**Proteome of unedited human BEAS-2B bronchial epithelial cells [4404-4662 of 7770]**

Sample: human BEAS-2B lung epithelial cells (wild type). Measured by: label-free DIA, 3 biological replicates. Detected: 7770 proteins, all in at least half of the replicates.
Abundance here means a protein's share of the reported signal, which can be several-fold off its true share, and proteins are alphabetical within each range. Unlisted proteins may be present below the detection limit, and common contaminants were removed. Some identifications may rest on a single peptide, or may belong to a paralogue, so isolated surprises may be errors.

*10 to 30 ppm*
* AASS Alpha-aminoadipic semialdehyde synthase, mitochondrial
* ABL1 Tyrosine-protein kinase ABL1
* ADAM15 Disintegrin and metalloproteinase domain-containing protein 15
* AFTPH Aftiphilin
* AGAP3 Arf-GAP with GTPase, ANK repeat and PH domain-containing protein 3
* AKAP8 A-kinase anchor protein 8
* AKAP8L A-kinase anchor protein 8-like
* AKR1B15/AKR1B10 Aldo-keto reductase family 1 member B15
* ALDH1L2 Mitochondrial 10-formyltetrahydrofolate dehydrogenase
* ALDH2 Aldehyde dehydrogenase, mitochondrial
* ALKBH1 Nucleic acid dioxygenase ALKBH1
* ALKBH6 Probable RNA/DNA demethylase ALKBH6
* ANAPC10 Anaphase-promoting complex subunit 10
* ANKRD17 Ankyrin repeat domain-containing protein 17
* APH1B Gamma-secretase subunit APH-1B
* ARB2A Cotranscriptional regulator ARB2A
* ARIH2 E3 ubiquitin-protein ligase ARIH2
* ARRB2 Beta-arrestin-2
* ASPSCR1 Tether containing UBX domain for GLUT4
* ASXL2 Putative Polycomb group protein ASXL2
* ATF7IP Activating transcription factor 7-interacting protein 1
* ATN1 Atrophin-1
* ATR Serine/threonine-protein kinase ATR
* B4GAT1 Beta-1,4-glucuronyltransferase 1
* BABAM1 BRISC and BRCA1-A complex member 1
* BAZ2A Bromodomain adjacent to zinc finger domain protein 2A
* BIRC2 Baculoviral IAP repeat-containing protein 2
* BOLA2 BolA-like protein 2
* BRD1 Bromodomain-containing protein 1
* BRD8 Bromodomain-containing protein 8
* BSDC1 BSD domain-containing protein 1
* BST1 ADP-ribosyl cyclase/cyclic ADP-ribose hydrolase 2
* BTN3A2 Butyrophilin subfamily 3 member A2
* C14orf119 Uncharacterized protein C14orf119
* C7orf25 UPF0415 protein C7orf25
* CARD19 Caspase recruitment domain-containing protein 19
* CCDC106 Coiled-coil domain-containing protein 106
* CCDC117 Coiled-coil domain-containing protein 117
* CCDC90B Coiled-coil domain-containing protein 90B, mitochondrial
* CDC42EP4 Cdc42 effector protein 4
* CDH13 Cadherin-13
* CENPI Centromere protein I
* CEP131 Centrosomal protein of 131 kDa
* CEP44 Centrosomal protein of 44 kDa
* CERS6 Ceramide synthase 6
* CFAP36 Cilia- and flagella-associated protein 36
* CGAS Cyclic GMP-AMP synthase
* CHML Rab proteins geranylgeranyltransferase component A 2
* CHUK Inhibitor of nuclear factor kappa-B kinase subunit alpha
* CIR1 Corepressor interacting with RBPJ 1
* CISD1 CDGSH iron-sulfur domain-containing protein 1
* CKAP2L Cytoskeleton-associated protein 2-like
* CLN5 Bis(monoacylglycero)phosphate synthase CLN5
* COA7 Cytochrome c oxidase assembly factor 7
* COMMD2 COMM domain-containing protein 2
* COMMD3 COMM domain-containing protein 3
* COMMD7 COMM domain-containing protein 7
* CPEB4 Cytoplasmic polyadenylation element-binding protein 4
* CPTP Ceramide-1-phosphate transfer protein
* CTDSPL2 CTD small phosphatase-like protein 2
* CUX1 Protein CASP
* CWC22 Pre-mRNA-splicing factor CWC22 homolog
* CYB5A Cytochrome b5
* DCAF13 DDB1- and CUL4-associated factor 13
* DCAF6 DDB1- and CUL4-associated factor 6
* DCAF7 DDB1- and CUL4-associated factor 7
* DCAF8 DDB1- and CUL4-associated factor 8
* DCUN1D4 DCN1-like protein 4
* DHRS7 Dehydrogenase/reductase SDR family member 7
* DMXL1 DmX-like protein 1
* DNAAF10 Dynein axonemal assembly factor 10
* DNPH1 5-hydroxymethyl-dUMP N-hydrolase
* DPAGT1 UDP-N-acetylglucosamine--dolichyl-phosphate N-acetylglucosaminephosphotransferase
* DTL Denticleless protein homolog
* EEFSEC Selenocysteine-specific elongation factor
* EHBP1 EH domain-binding protein 1
* ELL RNA polymerase II elongation factor ELL
* ELOA Elongin-A
* ELP6 Elongator complex protein 6
* EMC9 ER membrane protein complex subunit 9
* EME1 Structure-specific endonuclease subunit EME1
* ENTPD6 Ectonucleoside triphosphate diphosphohydrolase 6
* EPB41L1 Band 4.1-like protein 1
* EPG5 Ectopic P granules protein 5 homolog
* FAM111B Serine protease FAM111B
* FAM177A1 Protein FAM177A1
* FAM20B Glycosaminoglycan xylosylkinase
* FAM210A Protein FAM210A
* FASTKD2 FAST kinase domain-containing protein 2, mitochondrial
* FBXW11 F-box/WD repeat-containing protein 11
* FEZ2 Fasciculation and elongation protein zeta-2
* FLAD1 FAD synthase
* FMC1 Protein FMC1 homolog
* FOCAD Focadhesin
* FZD6 Frizzled-6
* GAS6 Growth arrest-specific protein 6
* GATC Glutamyl-tRNA(Gln) amidotransferase subunit C, mitochondrial
* GCC1 GRIP and coiled-coil domain-containing protein 1
* GDAP1 Ganglioside-induced differentiation-associated protein 1
* GEMIN2 Gem-associated protein 2
* GMEB1 Glucocorticoid modulatory element-binding protein 1
* GNA12 Guanine nucleotide-binding protein subunit alpha-12
* GNA15 Guanine nucleotide-binding protein subunit alpha-15
* GOSR1 Golgi SNAP receptor complex member 1
* GPAT4 Glycerol-3-phosphate acyltransferase 4
* GTF2E1 General transcription factor IIE subunit 1
* H6PD GDH/6PGL endoplasmic bifunctional protein
* HDAC3 Histone deacetylase 3
* HERC1 Probable E3 ubiquitin-protein ligase HERC1
* HPS6 BLOC-2 complex member HPS6
* IAH1 Isoamyl acetate-hydrolyzing esterase 1 homolog
* IL6ST Interleukin-6 receptor subunit beta
* IMPACT Protein IMPACT
* INO80 Chromatin-remodeling ATPase INO80
* INTS10 Integrator complex subunit 10
* INTS5 Integrator complex subunit 5
* INTS6 Integrator complex subunit 6
* INTS7 Integrator complex subunit 7
* IRF2BPL Probable E3 ubiquitin-protein ligase IRF2BPL
* ITM2C Integral membrane protein 2C
* ITPA Inosine triphosphate pyrophosphatase
* KATNB1 Katanin p80 WD40 repeat-containing subunit B1
* KCTD9 BTB/POZ domain-containing protein KCTD9
* KLHDC4 Kelch domain-containing protein 4
* KLHL22 Kelch-like protein 22
* LARP6 La-related protein 6
* LETMD1 LETM1 domain-containing protein 1
* LTV1 Protein LTV1 homolog
* MAD2L2 Mitotic spindle assembly checkpoint protein MAD2B
* MAX Protein max
* MBOAT2 Membrane-bound glycerophospholipid O-acyltransferase 2
* MED1 Mediator of RNA polymerase II transcription subunit 1
* MED9 Mediator of RNA polymerase II transcription subunit 9
* MICAL3 [F-actin]-monooxygenase MICAL3
* MKNK1 MAP kinase-interacting serine/threonine-protein kinase 1
* MME Neprilysin
* MMS22L Protein MMS22-like
* MORC2 ATPase MORC2
* MORC3 MORC family CW-type zinc finger protein 3
* MRPL4 Large ribosomal subunit protein uL4m
* MRPS31 Small ribosomal subunit protein mS31
* MRRF Ribosome-recycling factor, mitochondrial
* MSTO1 Protein misato homolog 1
* MVD Diphosphomevalonate decarboxylase
* N4BP1 NEDD4-binding protein 1
* NAA38 N-alpha-acetyltransferase 38, NatC auxiliary subunit
* NCDN Neurochondrin
* NF1 Neurofibromin
* NHSL3 NHS-like protein 3
* NKTR NK-tumor recognition protein
* NTHL1 Endonuclease III-like protein 1
* NUP58 Nucleoporin p58/p45
* NVL Nuclear valosin-containing protein-like
* OGFRL1 Opioid growth factor receptor-like protein 1
* ORC1 Origin recognition complex subunit 1
* PDF Peptide deformylase, mitochondrial
* PDK1 [Pyruvate dehydrogenase (acetyl-transferring)] kinase isozyme 1, mitochondrial
* PEX16 Peroxisomal membrane protein PEX16
* PHF1 PHD finger protein 1
* PHIP PH-interacting protein
* PIR Pirin
* PLSCR4 Phospholipid scramblase 4
* PLXNA1 Plexin-A1
* POLR1E DNA-directed RNA polymerase I subunit RPA49
* PPCDC Phosphopantothenoylcysteine decarboxylase
* PPP2R5A Serine/threonine-protein phosphatase 2A 56 kDa regulatory subunit alpha isoform
* PRCC Proline-rich protein PRCC
* PRKAG2 5'-AMP-activated protein kinase subunit gamma-2
* PUS7 Pseudouridylate synthase 7 homolog
* PXMP4 Peroxisomal membrane protein 4
* RAD51C DNA repair protein RAD51 homolog 3
* RASA1 Ras GTPase-activating protein 1
* RBM42 RNA-binding protein 42
* RBMXL1 RNA binding motif protein, X-linked-like-1
* REEP6 Receptor expression-enhancing protein 6
* RHOG Rho-related GTP-binding protein RhoG
* RLIG1 RNA ligase 1
* RNF123 E3 ubiquitin-protein ligase RNF123
* RNF25 E3 ubiquitin-protein ligase RNF25
* ROR2 Tyrosine-protein kinase transmembrane receptor ROR2
* RRP8 Ribosomal RNA-processing protein 8
* RSBN1 Lysine-specific demethylase 9
* SAMD1 Sterile alpha motif domain-containing protein 1
* SAMD4B Protein Smaug homolog 2
* SCIN Scinderin
* SDE2 Splicing regulator SDE2
* SDR39U1 Epimerase family protein SDR39U1
* SEH1L Nucleoporin SEH1
* SELENOT Thioredoxin reductase-like selenoprotein T
* SIRT3 NAD-dependent protein deacetylase sirtuin-3, mitochondrial
* SLC16A7 Monocarboxylate transporter 2
* SLC27A1 Long-chain fatty acid transport protein 1
* SMARCA2 SWI/SNF-related matrix-associated actin-dependent regulator of chromatin subfamily A member 2
* SMG6 Telomerase-binding protein EST1A
* SPATS2 Spermatogenesis-associated serine-rich protein 2
* SPHK1 Sphingosine kinase 1
* SPINDOC Spindlin interactor and repressor of chromatin-binding protein
* SREK1 Splicing regulatory glutamine/lysine-rich protein 1
* SRFBP1 Serum response factor-binding protein 1
* STAU2 Double-stranded RNA-binding protein Staufen homolog 2
* STRBP Spermatid perinuclear RNA-binding protein
* STRIP2 Striatin-interacting protein 2
* STX2 Syntaxin-2
* STXBP5 Syntaxin-binding protein 5
* STXBP6 Syntaxin-binding protein 6
* SYNRG Synergin gamma
* TACO1 Translational activator of cytochrome c oxidase 1
* TAOK1 Serine/threonine-protein kinase TAO1
* TBC1D22B TBC1 domain family member 22B
* TBP TATA-box-binding protein
* TCEA2 Transcription elongation factor A protein 2
* TCF25 Ribosome quality control complex subunit TCF25
* TDP1 Tyrosyl-DNA phosphodiesterase 1
* TDRD7 Tudor domain-containing protein 7
* TEX2 Testis-expressed protein 2
* TGFBRAP1 Transforming growth factor-beta receptor-associated protein 1
* TIMM21 Mitochondrial import inner membrane translocase subunit Tim21
* TMEM104 Transmembrane protein 104
* TMEM181 Transmembrane protein 181
* TMEM263 Transmembrane protein 263
* TMEM35B Transmembrane protein 35B
* TMEM50A Transmembrane protein 50A
* TMEM50B Transmembrane protein 50B
* TMEM70 Transmembrane protein 70, mitochondrial
* TNIP1 TNFAIP3-interacting protein 1
* TRAPPC6A Trafficking protein particle complex subunit 6A
* TRIM11 E3 ubiquitin-protein ligase TRIM11
* TRIM22 E3 ubiquitin-protein ligase TRIM22
* TRIM38 E3 ubiquitin-protein ligase TRIM38
* TSR3 18S rRNA aminocarboxypropyltransferase
* TSSC4 U5 small nuclear ribonucleoprotein TSSC4
* TTC39C Tetratricopeptide repeat protein 39C
* TTC5 Tetratricopeptide repeat protein 5
* TUBB4A Tubulin beta-4A chain
* TUBGCP4 Gamma-tubulin complex component 4
* TUBGCP5 Gamma-tubulin complex component 5
* UBR2 E3 ubiquitin-protein ligase UBR2
* UGGT2 UDP-glucose:glycoprotein glucosyltransferase 2
* UNG Uracil-DNA glycosylase
* UNK RING finger protein unkempt homolog
* USP25 Ubiquitin carboxyl-terminal hydrolase 25
* USP40 Ubiquitin carboxyl-terminal hydrolase 40
* VAV2 Guanine nucleotide exchange factor VAV2
* VIRMA Protein virilizer homolog
* VPS26B Vacuolar protein sorting-associated protein 26B
* VPS26C Vacuolar protein sorting-associated protein 26C
* VPS8 Vacuolar protein sorting-associated protein 8 homolog
* WDR13 WD repeat-containing protein 13
* WDR45 WD repeat domain phosphoinositide-interacting protein 4
* YEATS4 YEATS domain-containing protein 4
* YIF1A Protein YIF1A
* YIPF1 Protein YIPF1
* ZC3H7A Zinc finger CCCH domain-containing protein 7A
* ZC3HC1 Zinc finger C3HC-type protein 1
* ZMIZ2 Zinc finger MIZ domain-containing protein 2
* ZMYM4 Zinc finger MYM-type protein 4
* ZNF800 Zinc finger protein 800
* ZNHIT2 Zinc finger HIT domain-containing protein 2
* ZZEF1 Zinc finger ZZ-type and EF-hand domain-containing protein 1